== SERPINA6 Corticosteroid-binding globulin in Homo sapiens [P08185] ==

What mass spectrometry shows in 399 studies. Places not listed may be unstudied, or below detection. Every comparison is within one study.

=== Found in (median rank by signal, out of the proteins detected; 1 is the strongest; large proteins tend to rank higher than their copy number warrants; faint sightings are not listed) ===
amniotic fluid [rank 75 of 1700 (2 studies, 67 to 83)]
drain fluid [rank 84 of 1500 (1 study)]
surgical drain fluid [rank 100 of 1700 (1 study)]
follicular fluid [rank 70 of 590 (2 studies, 48 to 91)]
IVF culture medium [rank 35 of 88 (1 study)]
synovial fluid [rank 69 of 310 (3 studies, 60 to 90)]
aqueous humor [rank 120 of 740 (6 studies, 53 to 310)]
urine [rank 130 of 880 (12 studies, middle half 120 to 190)]
seroma fluid [rank 67 of 210 (1 study)]
exhaled breath condensate [rank 78 of 270 (1 study)]
blood serum [rank 85 of 310 (34 studies, middle half 77 to 100)]
blood plasma (Homo sapiens with Severe acute respiratory syndrome coronavirus 2) [rank 85 of 290 (1 study)]
mural thrombus [rank 210 of 1700 (1 study)]
cerebrospinal fluid [rank 130 of 650 (33 studies, middle half 100 to 160)]
blood plasma [rank 94 of 320 (76 studies, middle half 80 to 110)]
aortic valve [rank 340 of 3800 (1 study)]
vitreous humor [rank 160 of 640 (3 studies, 71 to 240)]
exhaled breath condensate (Homo sapiens with Mycobacterium tuberculosis) [rank 99 of 240 (1 study)]
wound fluid [rank 180 of 750 (1 study)]
mitral valve [rank 360 of 3000 (1 study)]
cord blood plasma [rank 84 of 150 (1 study)]
blood [rank 190 of 760 (2 studies, 80 to 300)]
platelet-rich fibrin [rank 100 of 180 (1 study)]
gingival crevicular fluid (Homo sapiens with microbial community) [rank 380 of 2500 (1 study)]
nasal secretions [rank 310 of 1400 (1 study)]
cerebrospinal fluid (Homo sapiens with Streptococcus pneumoniae) [rank 110 of 160 (1 study)]
synovial membrane [rank 730 of 7000 (1 study)]
bronchoalveolar lavage fluid [rank 380 of 1800 (5 studies, 140 to 2900)]
sonicate fluid [rank 390 of 1900 (2 studies, 150 to 630)]
intervertebral disc [rank 340 of 1400 (1 study)]
dental pulp [rank 280 of 870 (1 study)]
ocular surface [rank 400 of 1600 (1 study)]
ovary [rank 510 of 2300 (1 study)]
lymph node [rank 490 of 2000 (1 study)]
uterine fluid [rank 560 of 2400 (1 study)]
anus [rank 630 of 2600 (1 study)]
dermal interstitial fluid [rank 450 of 1300 (1 study)]
olfactory mucosa [rank 720 of 3300 (1 study)]
intervertebral disc (Homo sapiens with Mycobacterium tuberculosis) [rank 470 of 1400 (1 study)]
placenta [rank 640 of 2500 (1 study)]
pancreatic tumor [rank 1100 of 7600 (3 studies, 1100 to 2600)]
visceral adipose tissue [rank 630 of 2300 (3 studies, 430 to 1000)]
seminal vesicle [rank 570 of 1800 (1 study)]
tear fluid [rank 740 of 3000 (5 studies, 510 to 1100)]
thoracic aorta [rank 1100 of 6800 (1 study)]
lymph node perfusate [rank 530 of 1500 (1 study)]
bile [rank 640 of 2000 (2 studies, 470 to 810)]
nasal mucosa [rank 930 of 4000 (1 study)]
bronchoalveolar lavage fluid (Homo sapiens with Severe acute respiratory syndrome coronavirus 2) [rank 420 of 720 (1 study)]
breast [rank 1000 of 4200 (4 studies, 290 to 1600)]
lung [rank 1100 of 4600 (6 studies, 560 to 4300)]
liver metastasis [rank 1400 of 7000 (1 study)]
left atrium [rank 1200 of 5300 (1 study)]
saliva [rank 460 of 750 (4 studies, 300 to 560)]
skull bone marrow [rank 1100 of 4300 (1 study)]
urinary bladder [rank 1200 of 4600 (1 study)]
NP/inner annulus fibrosus [rank 550 of 990 (1 study)]
carotid atherosclerotic plaque [rank 990 of 3000 (2 studies, 930 to 1000)]
sputum [rank 570 of 960 (3 studies, 180 to 600)]
femoral artery [rank 1100 of 3600 (1 study)]
gingival crevicular fluid [rank 560 of 880 (1 study)]
myocardium [rank 1500 of 6000 (1 study)]
skin [rank 1100 of 3400 (10 studies, middle half 760 to 1500)]
subcutaneous adipose tissue [rank 1100 of 3100 (4 studies, 540 to 1800)]
cardiac microtissues [rank 1000 of 2800 (1 study)]
pelvis bone marrow [rank 1500 of 5500 (1 study)]
skull [rank 1400 of 4200 (2 studies, 740 to 2000)]
tonsil [rank 980 of 2200 (1 study)]
kidney [rank 1300 of 3200 (2 studies, 1200 to 1300)]
T47D cells [rank 1400 of 3800 (5 studies, 680 to 2000)]
infrarenal aorta [rank 1100 of 2300 (1 study)]
thyroid [rank 1100 of 2200 (1 study)]
ovarian tumor [rank 2200 of 7700 (2 studies, 2000 to 2500)]
skeletal muscle [rank 1600 of 3700 (6 studies, 1100 to 3300)]
prostate [rank 1300 of 2500 (1 study)]
paraganglioma [rank 1500 of 3500 (1 study)]
appendix [rank 1200 of 2000 (1 study)]
colon [rank 1700 of 4400 (5 studies, 730 to 2200)]
right atrium [rank 1900 of 5200 (2 studies, 1300 to 2600)]
colon submucosa/wall [rank 1500 of 3000 (1 study)]
anterior lens capsule [rank 2000 of 5500 (1 study)]
metastatic pancreatic ductal adenocarcinoma tumor [rank 2300 of 7000 (1 study)]
left ventricle myocardium [rank 1500 of 2700 (2 studies, 1300 to 1700)]
muscle-tendon tissue [rank 1600 of 3000 (1 study)]
right ventricle myocardium [rank 1500 of 2600 (1 study)]
vertebra [rank 2200 of 5700 (1 study)]
vertebra bone marrow [rank 2200 of 5400 (1 study)]
hepatocyte spheroids [rank 1800 of 3700 (1 study)]
tumor interstitial fluid [rank 1400 of 2200 (1 study)]
breast tumor [rank 2100 of 4800 (2 studies, 1500 to 2800)]
heart [rank 1400 of 2000 (1 study)]
frontal lobe [rank 1700 of 2900 (1 study)]
ECRF24 cells [rank 1800 of 3300 (1 study)]
pelvis [rank 2300 of 5400 (1 study)]
heart left ventricle [rank 2600 of 6800 (2 studies, 2100 to 3100)]
meninges [rank 1700 of 2800 (2 studies, 1600 to 1800)]
soleus muscle [rank 2000 of 3600 (1 study)]
colon mucosa [rank 2200 of 4200 (3 studies, 2100 to 2400)]
right atrial appendage [rank 2100 of 3900 (1 study)]
left ventricle [rank 2400 of 5000 (5 studies, 1300 to 4500)]
monocytes [rank 1900 of 3000 (1 study)]
kidney tubulointerstitium [rank 2900 of 6800 (1 study)]
head and neck squamous cell carcinoma tumor [rank 3400 of 9200 (1 study)]
pleura [rank 2700 of 5500 (1 study)]
lung tumor [rank 2700 of 5700 (4 studies, 2000 to 4100)]
liver [rank 2500 of 4900 (12 studies, middle half 2300 to 3200)]
esophagus [rank 3000 of 6000 (1 study)]
medulloblastoma [rank 3600 of 7700 (2 studies, 3200 to 4000)]
jejunal enteroids [rank 3400 of 6700 (1 study)]
melanoma [rank 3600 of 7300 (1 study)]
thyroid gland [rank 2700 of 4100 (2 studies, 2500 to 2900)]
pancreatic stroma [rank 3100 of 5300 (1 study)]
neutrophils [rank 3000 of 5000 (1 study)]
medulloblastoma tumor [rank 4000 of 8300 (1 study)]
jejunal mucosa [rank 3700 of 6400 (1 study)]
colorectal tumor [rank 4700 of 10000 (1 study)]
interventricular septum [rank 3500 of 5400 (1 study)]
MCF7 and T47D cells [rank 4100 of 7400 (1 study)]
exocrine pancreas parenchyma [rank 3700 of 5900 (1 study)]
hepatocytes [rank 3500 of 5100 (1 study)]
naive T cells [rank 3700 of 5400 (1 study)]
HepG2 cells [rank 4500 of 7700 (5 studies, 2800 to 5400)]
MCF7 cells [rank 5000 of 8300 (1 study)]

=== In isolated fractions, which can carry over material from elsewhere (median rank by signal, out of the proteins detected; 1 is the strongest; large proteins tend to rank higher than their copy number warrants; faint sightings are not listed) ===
blood plasma, perchloric acid-soluble fraction [rank 16 of 660 (1 study)]
cord blood plasma, depleted of abundant proteins [rank 12 of 140 (1 study)]
blood plasma, depleted of abundant proteins [rank 56 of 540 (36 studies, middle half 47 to 76)]
ascites, depleted of abundant proteins [rank 51 of 420 (1 study)]
blood serum, depleted of abundant proteins [rank 63 of 570 (15 studies, middle half 56 to 67)]
urine, extracellular vesicles [rank 130 of 1700 (5 studies, 50 to 650)]
vitreous humor, depleted of abundant proteins [rank 50 of 210 (1 study)]
primary NK cells, extracellular vesicles [rank 160 of 1700 (1 study)]
blood, depleted of abundant proteins [rank 100 of 710 (1 study)]
cerebrospinal fluid, depleted of abundant proteins [rank 160 of 1500 (2 studies, 120 to 200)]
HepG2 cells, culture medium [rank 140 of 1100 (1 study)]
kidney machine perfusate, depleted of abundant proteins [rank 110 of 600 (1 study)]
blood plasma, depleted of abundant proteins (Homo sapiens with Salmonella enterica) [rank 83 of 350 (1 study)]
MRC-5 cells, extracellular vesicles [rank 130 of 830 (1 study)]
amniotic fluid, depleted of abundant proteins (Homo sapiens with Human cytomegalovirus) [rank 170 of 960 (1 study)]
bronchoalveolar lavage fluid, depleted of abundant proteins [rank 250 of 1200 (2 studies, 210 to 290)]
cerebrospinal fluid, extracellular vesicles [rank 260 of 1300 (1 study)]
Caco-2 cells, culture medium [rank 420 of 2200 (1 study)]
platelets, secretome [rank 450 of 1900 (1 study)]
amniotic fluid, extracellular vesicles [rank 640 of 3400 (2 studies, 380 to 900)]
ascites, extracellular vesicles [rank 870 of 2900 (1 study)]

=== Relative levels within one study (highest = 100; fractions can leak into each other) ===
T47D cells 100, MDA-MB-157 cells 22, HCC1419 cells 14, MCF7 cells 14, down to BT-20 cells 8
fractions of blood plasma: depleted of abundant proteins 100, extracellular vesicles 20, whole 13

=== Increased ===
human A431 epidermoid carcinoma cells | gefitinib (48 h) vs untreated, both with control siRNA | 1.8x (n=3)
cerebrospinal fluid from human donors | 0.1% blood spike-in vs no blood | 2.3x (n=4)
cerebrospinal fluid from human donors | 1% blood spike-in vs no blood | 15x (n=4)
left ventricular myocardium of adult women | non-peripartum cardiomyopathy vs healthy donors | 1.5x (n=4)
human Huh7 hepatoma cells | 10 mM FAC vs untreated | 1.6x (n=4)
infrarenal abdominal aorta tissue from human adults | aneurysm tissue without thrombus vs control aorta | 2.9x (n=5)
tissue-engineered human veins | reconditioning with whole blood vs decellularized | 4.9x (n=15)
vitreous humor of patients undergoing vitrectomy, depleted of abundant proteins | proliferative diabetic retinopathy vs idiopathic epiretinal membrane | 2.2x (n=4)

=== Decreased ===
adrenal gland tissue from children | adrenocortical tumour vs normal adrenal tissue | 1.7x (n=32)
large extracellular vesicles isolated from blood plasma of healthy adults | 7 days storage vs immediate processing, citrate tube | quantified only in Citrate 0 d (n=3)
serum from mothers in a mother-infant cohort | 3 months postpartum vs third trimester of pregnancy | 1.8x (n=22)
surgically resected breast tissue from patients with triple-negative breast cancer | triple-negative breast tumor vs matched adjacent non-tumor tissue | 6.1x (n=9)
human Calu-3 lung adenocarcinoma cells | ancestral SARS-CoV-2 (3 days) vs not infected | 1.3x (n=3)
colon tissue from colorectal cancer patients | colorectal cancer tumor vs adjacent normal tissue | 2.2x (n=45)
colorectal adenocarcinoma tissue of colorectal cancer patients vs colonic mucosa of colorectal cancer patients | colorectal adenocarcinoma vs matched benign colonic mucosa | 1.6x (n=15)
postoperative abdominal drain fluid of patients after gastrointestinal surgery, postoperative day 4 | leakage vs no leakage on postoperative day 4 | 2.1x (n=8)
human HepG2 hepatoma cells | acetaminophen vs DMSO vehicle | 2.2x (n=3)
human HepG2 hepatoma cells | diclofenac vs DMSO vehicle | 2x (n=3)
human Huh7 hepatoma cells | MERS-CoV infection (24 h) vs mock | 1.6x (n=3)
secretome (conditioned medium) of human Huh-7 cells | 5 uM alpha-amanitin (24 h) vs DMSO control | 2.3x (n=2)
formalin-fixed paraffin-embedded liver tissue from patients with hepatocellular carcinoma | lymphocyte-rich hepatocellular carcinoma vs adjacent normal tissue | 2.6x (n=13)
surgically resected lung tissue from lung adenocarcinoma patients | lung adenocarcinoma vs matched adjacent normal lung | 1.9x (n=22)
lung tissue of non-small cell lung cancer patients | lung tumor vs normal tumor-adjacent tissue | 1.8x (n=25)
skin tape strips from adults with moderate-to-severe atopic dermatitis, abrocitinib arm | abrocitinib 4 weeks vs before treatment, lesional skin | 3.7x (n=11)

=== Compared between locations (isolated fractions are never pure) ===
Homo sapiens ascites | EV-rich SEC fraction vs bulk protein SEC fraction | 4.8x lower (n=12)
Homo sapiens cerebrospinal fluid | extracellular vesicles vs input CSF | 4.9x lower (n=2, technical repeats)
Homo sapiens | dermal interstitial fluid vs blood plasma | 3.2x higher (n=5)
Homo sapiens | subacromial bursa vs supraspinatus tendon | 2.5x lower (n=7)